Dmel\CG10286 (GH12023p), Drosophila melanogaster

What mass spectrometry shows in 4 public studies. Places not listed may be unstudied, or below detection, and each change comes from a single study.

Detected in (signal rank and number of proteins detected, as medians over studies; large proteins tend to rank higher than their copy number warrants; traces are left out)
larva: no. 1400 of 5000 (1 study)
prepupa: no. 2300 of 6900 (1 study)
S2R+ cells: no. 2000 of 4200 (1 study)

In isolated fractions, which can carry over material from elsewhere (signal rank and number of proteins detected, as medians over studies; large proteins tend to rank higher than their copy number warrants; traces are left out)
L2-4 cells, cytoplasm: no. 880 of 3300 (1 study)

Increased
dissected guts of adult male Drosophila melanogaster | P. entomophila infection (16 h) vs uninfected | quantified only in male 16 h infected (n=5)